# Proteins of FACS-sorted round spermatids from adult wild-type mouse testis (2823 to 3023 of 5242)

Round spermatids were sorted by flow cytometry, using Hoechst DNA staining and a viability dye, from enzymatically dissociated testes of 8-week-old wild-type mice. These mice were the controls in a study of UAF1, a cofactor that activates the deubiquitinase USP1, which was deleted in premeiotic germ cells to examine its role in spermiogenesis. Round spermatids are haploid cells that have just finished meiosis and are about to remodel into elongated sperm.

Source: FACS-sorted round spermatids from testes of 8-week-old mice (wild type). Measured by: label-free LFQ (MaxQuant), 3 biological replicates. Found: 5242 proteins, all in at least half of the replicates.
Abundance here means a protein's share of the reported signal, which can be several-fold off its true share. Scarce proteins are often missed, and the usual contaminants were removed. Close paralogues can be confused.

| rank | gene name | description | share (ppm) | found in |
| --- | --- | --- | --- | --- |
| 2823 | Ubl4b | Ubiquitin-like protein 4B | 51 | 3/3 |
| 2824 | Ccz1 | Vacuolar fusion protein CCZ1 homolog | 51 | 3/3 |
| 2825 | Dpysl4 | Dihydropyrimidinase-related protein 4 | 51 | 3/3 |
| 2826 | Faim | Fas apoptotic inhibitory molecule 1 | 51 | 3/3 |
| 2827 | Plin3 | Perilipin-3 | 51 | 3/3 |
| 2828 | Phf1 | PHD finger protein 1 | 51 | 3/3 |
| 2829 | Tfrc | Transferrin receptor protein 1 | 51 | 3/3 |
| 2830 | Alkbh5 | RNA demethylase ALKBH5 | 51 | 3/3 |
| 2831 | Rnf32 | RING finger protein 32 | 51 | 3/3 |
| 2832 | Espn | Espin | 51 | 3/3 |
| 2833 | Gemin2 | Gem-associated protein 2 | 51 | 3/3 |
| 2834 | Trip13 | Pachytene checkpoint protein 2 homolog | 51 | 3/3 |
| 2835 | Des | Desmin | 51 | 3/3 |
| 2836 | Snf8 | Vacuolar-sorting protein SNF8 | 51 | 3/3 |
| 2837 | Polr1c | DNA-directed RNA polymerases I and III subunit RPAC1 | 51 | 3/3 |
| 2838 | Ppp6r2 | Serine/threonine-protein phosphatase 6 regulatory subunit 2 | 50 | 3/3 |
| 2839 | Tecr | Very-long-chain enoyl-CoA reductase | 50 | 3/3 |
| 2840 | Stx18 | Syntaxin-18 | 50 | 3/3 |
| 2841 | Arf6 | ADP-ribosylation factor 6 | 50 | 3/3 |
| 2842 | Cbr2 | Carbonyl reductase [NADPH] 2 | 50 | 3/3 |
| 2843 | Fbxo36 | F-box only protein 36 | 50 | 2/3 |
| 2844 | Bltp3b | Bridge-like lipid transfer protein family member 3B | 50 | 3/3 |
| 2845 | Ubxn11 | UBX domain-containing protein 11 | 50 | 3/3 |
| 2846 | Papolb | Poly(A) polymerase beta | 50 | 3/3 |
| 2847 | Lrch4 | Leucine-rich repeat and calponin homology domain-containing protein 4 | 50 | 3/3 |
| 2848 | Osbp | Oxysterol-binding protein 1 | 50 | 3/3 |
| 2849 | Phtf1 | Protein PHTF1 | 50 | 3/3 |
| 2850 | Tbc1d5 | TBC1 domain family member 5 | 50 | 3/3 |
| 2851 | Cbr4 | 3-oxoacyl-[acyl-carrier-protein] reductase | 50 | 3/3 |
| 2852 | Scaf8 | SR-related and CTD-associated factor 8 | 50 | 3/3 |
| 2853 | Zcwpw1 | Zinc finger CW-type PWWP domain protein 1 | 50 | 3/3 |
| 2854 | Dnal1 | Dynein axonemal light chain 1 | 50 | 3/3 |
| 2855 | Pex3 | Peroxisomal biogenesis factor 3 | 50 | 3/3 |
| 2856 | Afdn | Afadin | 50 | 3/3 |
| 2857 | Rnaseh2a | Ribonuclease H2 subunit A | 50 | 3/3 |
| 2858 | Camlg | Guided entry of tail-anchored proteins factor CAMLG | 50 | 3/3 |
| 2859 | Tmem165 | Putative divalent cation/proton antiporter TMEM165 | 50 | 3/3 |
| 2860 | Ppp1r9b | Neurabin-2 | 50 | 3/3 |
| 2861 | Ftl1 | Ferritin light chain 1 | 50 | 3/3 |
| 2862 | Cryzl1 | Quinone oxidoreductase-like protein 1 | 50 | 3/3 |
| 2863 | Mta3 | Metastasis-associated protein MTA3 | 50 | 3/3 |
| 2864 | Kif17 | Kinesin-like protein KIF17 | 50 | 3/3 |
| 2865 | Dnah2 | Dynein axonemal heavy chain 2 | 50 | 3/3 |
| 2866 | Tubg1 | Tubulin gamma-1 chain | 50 | 3/3 |
| 2867 | Ttc1 | Tetratricopeptide repeat protein 1 | 50 | 3/3 |
| 2868 | Scrib | Protein scribble homolog | 50 | 3/3 |
| 2869 | Ube2g2 | Ubiquitin-conjugating enzyme E2 G2 | 49 | 3/3 |
| 2870 | Xpnpep3 | Xaa-Pro aminopeptidase 3 | 49 | 3/3 |
| 2871 | Tfip11 | Tuftelin-interacting protein 11 | 49 | 3/3 |
| 2872 | Elf2 | ETS-related transcription factor Elf-2 | 49 | 3/3 |
| 2873 | Ube2s | Ubiquitin-conjugating enzyme E2 S | 49 | 3/3 |
| 2874 | Clasp1 | CLIP-associating protein 1 | 49 | 3/3 |
| 2875 | Slk | STE20-like serine/threonine-protein kinase | 49 | 3/3 |
| 2876 | Dnaaf19 | Dynein axonemal assembly factor 19 | 49 | 3/3 |
| 2877 | Tssc4 | U5 small nuclear ribonucleoprotein TSSC4 | 49 | 3/3 |
| 2878 | Pex13 | Peroxisomal membrane protein PEX13 | 49 | 3/3 |
| 2879 | Gtf2h2 | General transcription factor IIH subunit 2 | 49 | 3/3 |
| 2880 | Got1 | Aspartate aminotransferase, cytoplasmic | 49 | 3/3 |
| 2881 | Opa1 | Dynamin-like GTPase OPA1, mitochondrial | 49 | 3/3 |
| 2882 | Snap23 | Synaptosomal-associated protein 23 | 49 | 3/3 |
| 2883 | Smyd5 | Protein-lysine N-trimethyltransferase SMYD5 | 49 | 3/3 |
| 2884 | Acy1 | Aminoacylase-1 | 49 | 3/3 |
| 2885 | Tbl1xr1 | F-box-like/WD repeat-containing protein TBL1XR1 | 49 | 3/3 |
| 2886 | Dusp19 | Dual specificity protein phosphatase 19 | 49 | 3/3 |
| 2887 | Pold1 | DNA polymerase delta catalytic subunit | 49 | 3/3 |
| 2888 | Prune1 | Exopolyphosphatase PRUNE1 | 49 | 3/3 |
| 2889 | Mtap | S-methyl-5'-thioadenosine phosphorylase | 49 | 3/3 |
| 2890 | Pde1a | Dual specificity calcium/calmodulin-dependent 3',5'-cyclic nucleotide phosphodiesterase 1A | 49 | 3/3 |
| 2891 | Gsr | Glutathione reductase, mitochondrial | 49 | 3/3 |
| 2892 | Rimbp3 | RIMS-binding protein 3 | 49 | 3/3 |
| 2893 | Dbt | Lipoamide acyltransferase component of branched-chain alpha-keto acid dehydrogenase complex, mitochondrial | 49 | 3/3 |
| 2894 | Noc3l | Nucleolar complex protein 3 homolog | 49 | 3/3 |
| 2895 | Mat2b | Methionine adenosyltransferase 2 subunit beta | 49 | 3/3 |
| 2896 | Dido1 | Death-inducer obliterator 1 | 49 | 3/3 |
| 2897 | Ppwd1 | Peptidylprolyl isomerase domain and WD repeat-containing protein 1 | 49 | 3/3 |
| 2898 | Rhot1 | Mitochondrial Rho GTPase 1 | 49 | 3/3 |
| 2899 | Fam76a | Protein FAM76A | 49 | 3/3 |
| 2900 | Gpaa1 | GPI-anchor transamidase component GPAA1 | 49 | 3/3 |
| 2901 | Nup37 | Nucleoporin Nup37 | 49 | 3/3 |
| 2902 | Ptcd3 | Small ribosomal subunit protein mS39 | 48 | 3/3 |
| 2903 | Adat2 | tRNA-specific adenosine deaminase 2 | 48 | 3/3 |
| 2904 | Znf318 | Zinc finger protein 318 | 48 | 3/3 |
| 2905 | Mkrn1 | E3 ubiquitin-protein ligase makorin-1 | 48 | 3/3 |
| 2906 | Rbp1 | Retinol-binding protein 1 | 48 | 3/3 |
| 2907 | Rdh14 | Retinol dehydrogenase 14 | 48 | 3/3 |
| 2908 | Ptpmt1 | Phosphatidylglycerophosphatase and protein-tyrosine phosphatase 1 | 48 | 3/3 |
| 2909 | Cnot3 | CCR4-NOT transcription complex subunit 3 | 48 | 3/3 |
| 2910 | Bnip1 | Vesicle transport protein SEC20 | 48 | 3/3 |
| 2911 | Cyb5r1 | NADH-cytochrome b5 reductase 1 | 48 | 3/3 |
| 2912 | Ahcyl2 | Putative adenosylhomocysteinase 3 | 48 | 3/3 |
| 2913 | Fancd2 | Fanconi anemia group D2 protein homolog | 48 | 3/3 |
| 2914 | Mvd | Diphosphomevalonate decarboxylase | 48 | 3/3 |
| 2915 | Spryd7 | SPRY domain-containing protein 7 | 48 | 3/3 |
| 2916 | Srpk2 | SRSF protein kinase 2 | 48 | 3/3 |
| 2917 | Lasp1 | LIM and SH3 domain protein 1 | 48 | 3/3 |
| 2918 | Gm11992 | Uncharacterized protein C7orf57 homolog | 48 | 3/3 |
| 2919 | Ttc8 | Tetratricopeptide repeat protein 8 | 48 | 3/3 |
| 2920 | Kdm3a | Lysine-specific demethylase 3A | 48 | 3/3 |
| 2921 | Add3 | Gamma-adducin | 48 | 3/3 |
| 2922 | Actrt3 | Actin-related protein T3 | 48 | 3/3 |
| 2923 | Dst | Dystonin | 48 | 3/3 |
| 2924 | Cnpy4 | Protein canopy homolog 4 | 48 | 3/3 |
| 2925 | Pwp2 | Periodic tryptophan protein 2 homolog | 48 | 3/3 |
| 2926 | Slc27a3 | Long-chain fatty acid transport protein 3 | 48 | 3/3 |
| 2927 | Tekt3 | Tektin-3 | 48 | 3/3 |
| 2928 | Creg1 | Protein CREG1 | 48 | 3/3 |
| 2929 | Cpox | Oxygen-dependent coproporphyrinogen-III oxidase, mitochondrial | 48 | 3/3 |
| 2930 | Chmp5 | Charged multivesicular body protein 5 | 47 | 2/3 |
| 2931 | Akt1 | RAC-alpha serine/threonine-protein kinase | 47 | 3/3 |
| 2932 | Gpd1 | Glycerol-3-phosphate dehydrogenase [NAD(+)], cytoplasmic | 47 | 3/3 |
| 2933 | Hspbap1 | HSPB1-associated protein 1 | 47 | 3/3 |
| 2934 | Trappc5 | Trafficking protein particle complex subunit 5 | 47 | 3/3 |
| 2935 | Gtf3c1 | General transcription factor 3C polypeptide 1 | 47 | 3/3 |
| 2936 | Bbs2 | BBSome complex member BBS2 | 47 | 3/3 |
| 2937 | Rnf167 | E3 ubiquitin-protein ligase RNF167 | 47 | 3/3 |
| 2938 | Ephx1 | Epoxide hydrolase 1 | 47 | 3/3 |
| 2939 | Cep290 | Centrosomal protein of 290 kDa | 47 | 2/3 |
| 2940 | Cdk5 | Cyclin-dependent kinase 5 | 47 | 3/3 |
| 2941 | Nop2 | 28S rRNA (cytosine-C(5))-methyltransferase | 47 | 3/3 |
| 2942 | Arpc1a | Actin-related protein 2/3 complex subunit 1A | 47 | 3/3 |
| 2943 | Rabl2 | Rab-like protein 2A | 47 | 3/3 |
| 2944 | Rsbn1 | Lysine-specific demethylase 9 | 47 | 3/3 |
| 2945 | Emc8 | ER membrane protein complex subunit 8 | 47 | 3/3 |
| 2946 | Tmem191 | Transmembrane protein 191 | 47 | 3/3 |
| 2947 | Clns1a | Methylosome subunit pICln | 47 | 3/3 |
| 2948 | Septin14 | Septin-14 | 47 | 3/3 |
| 2949 | Mrpl37 | Large ribosomal subunit protein mL37 | 47 | 3/3 |
| 2950 | Smim8 | Small integral membrane protein 8 | 47 | 3/3 |
| 2951 | Prp4k | Serine/threonine-protein kinase PRP4 homolog | 47 | 3/3 |
| 2952 | Hirip3 | HIRA-interacting protein 3 | 47 | 3/3 |
| 2953 | Eea1 | Early endosome antigen 1 | 47 | 3/3 |
| 2954 | Rprd2 | Regulation of nuclear pre-mRNA domain-containing protein 2 | 47 | 3/3 |
| 2955 | Pes1 | Pescadillo homolog | 47 | 3/3 |
| 2956 | Slmap | Sarcolemmal membrane-associated protein | 47 | 3/3 |
| 2957 | Pex11g | Peroxisomal membrane protein 11C | 47 | 3/3 |
| 2958 | Lgals8 | Galectin-8 | 47 | 3/3 |
| 2959 | Ash2l | Set1/Ash2 histone methyltransferase complex subunit ASH2 | 47 | 3/3 |
| 2960 | Mtatp6 | ATP synthase F(0) complex subunit a | 47 | 3/3 |
| 2961 | Nup188 | Nucleoporin NUP188 | 47 | 3/3 |
| 2962 | Cdkn2c | Cyclin-dependent kinase 4 inhibitor C | 47 | 2/3 |
| 2963 | Nif3l1 | NIF3-like protein 1 | 47 | 3/3 |
| 2964 | Oard1 | ADP-ribose glycohydrolase OARD1 | 47 | 3/3 |
| 2965 | Mccc2 | Methylcrotonoyl-CoA carboxylase beta chain, mitochondrial | 47 | 3/3 |
| 2966 | Dvl2 | Segment polarity protein dishevelled homolog DVL-2 | 47 | 3/3 |
| 2967 | Sco2 | Protein SCO2 homolog, mitochondrial | 47 | 3/3 |
| 2968 | Trip4 | Activating signal cointegrator 1 | 47 | 3/3 |
| 2969 | Ppil2 | RING-type E3 ubiquitin-protein ligase PPIL2 | 47 | 3/3 |
| 2970 | Fsd1l | FSD1-like protein | 46 | 3/3 |
| 2971 | Mlf1 | Myeloid leukemia factor 1 | 46 | 3/3 |
| 2972 | Sfxn3 | Sideroflexin-3 | 46 | 3/3 |
| 2973 | Pxn | Paxillin | 46 | 3/3 |
| 2974 | Nup155 | Nuclear pore complex protein Nup155 | 46 | 3/3 |
| 2975 | Aarsd1 | Alanyl-tRNA editing protein Aarsd1 | 46 | 3/3 |
| 2976 | Sqor | Sulfide:quinone oxidoreductase, mitochondrial | 46 | 3/3 |
| 2977 | Mrpl23 | Large ribosomal subunit protein uL23m | 46 | 3/3 |
| 2978 | Txlna | Alpha-taxilin | 46 | 3/3 |
| 2979 | Asb3 | Ankyrin repeat and SOCS box protein 3 | 46 | 3/3 |
| 2980 | Ccdc88a | Girdin | 46 | 3/3 |
| 2981 | Ufc1 | Ubiquitin-fold modifier-conjugating enzyme 1 | 46 | 3/3 |
| 2982 | Fn3krp | Ketosamine-3-kinase | 46 | 3/3 |
| 2983 | Sort1 | Sortilin | 46 | 3/3 |
| 2984 | Senp3 | Sentrin-specific protease 3 | 46 | 3/3 |
| 2985 | Gabpa | GA-binding protein alpha chain | 46 | 3/3 |
| 2986 | Strn | Striatin | 46 | 3/3 |
| 2987 | Aldh1a7 | Aldehyde dehydrogenase, cytosolic 1 | 46 | 3/3 |
| 2988 | Maoa | Amine oxidase [flavin-containing] A | 46 | 3/3 |
| 2989 | Rras | Ras-related protein R-Ras | 46 | 3/3 |
| 2990 | Usp19 | Ubiquitin carboxyl-terminal hydrolase 19 | 46 | 3/3 |
| 2991 | Eya3 | Protein phosphatase EYA3 | 46 | 3/3 |
| 2992 | Rpl39 | Large ribosomal subunit protein eL39 | 46 | 3/3 |
| 2993 | Bbx | HMG box transcription factor BBX | 46 | 3/3 |
| 2994 | Ccdc124 | Coiled-coil domain-containing protein 124 | 46 | 3/3 |
| 2995 | IntS13 | Integrator complex subunit 13 | 46 | 3/3 |
| 2996 | Dlgap4 | Disks large-associated protein 4 | 46 | 3/3 |
| 2997 | Mettl3 | N(6)-adenosine-methyltransferase catalytic subunit METTL3 | 46 | 3/3 |
| 2998 | M1ap | Meiosis 1 arrest protein | 45 | 3/3 |
| 2999 | Psph | Phosphoserine phosphatase | 45 | 3/3 |
| 3000 | Smap1 | Stromal membrane-associated protein 1 | 45 | 3/3 |
| 3001 | Ptpn23 | Tyrosine-protein phosphatase non-receptor type 23 | 45 | 3/3 |
| 3002 | Pick1 | PRKCA-binding protein | 45 | 3/3 |
| 3003 | Dda1 | DET1- and DDB1-associated protein 1 | 45 | 3/3 |
| 3004 | Alg2 | Alpha-1,3/1,6-mannosyltransferase ALG2 | 45 | 3/3 |
| 3005 | Hp1bp3 | Heterochromatin protein 1-binding protein 3 | 45 | 3/3 |
| 3006 | Cbfb | Core-binding factor subunit beta | 45 | 3/3 |
| 3007 | Dhx40 | Probable ATP-dependent RNA helicase DHX40 | 45 | 3/3 |
| 3008 | Stx7 | Syntaxin-7 | 45 | 3/3 |
| 3009 | Dnajb4 | DnaJ homolog subfamily B member 4 | 45 | 3/3 |
| 3010 | Tbk1 | Serine/threonine-protein kinase TBK1 | 45 | 3/3 |
| 3011 | Dip2b | Disco-interacting protein 2 homolog B | 45 | 3/3 |
| 3012 | Cntn1 | Contactin-1 | 45 | 3/3 |
| 3013 | Tbce | Tubulin-specific chaperone E | 45 | 3/3 |
| 3014 | Cyp17a1 | Steroid 17-alpha-hydroxylase/17,20 lyase | 45 | 3/3 |
| 3015 | Rnf123 | E3 ubiquitin-protein ligase RNF123 | 45 | 3/3 |
| 3016 | Sorbs3 | Vinexin | 45 | 3/3 |
| 3017 | Tfb1m | Dimethyladenosine transferase 1, mitochondrial | 45 | 3/3 |
| 3018 | Rpgr | X-linked retinitis pigmentosa GTPase regulator | 45 | 3/3 |
| 3019 | Fbxo22 | F-box only protein 22 | 45 | 3/3 |
| 3020 | Fahd1 | Oxaloacetate tautomerase FAHD1, mitochondrial | 45 | 3/3 |
| 3021 | Fbxo3 | F-box only protein 3 | 45 | 3/3 |
| 3022 | Anxa6 | Annexin A6 | 45 | 3/3 |
| 3023 | Borcs5 | BLOC-1-related complex subunit 5 | 45 | 3/3 |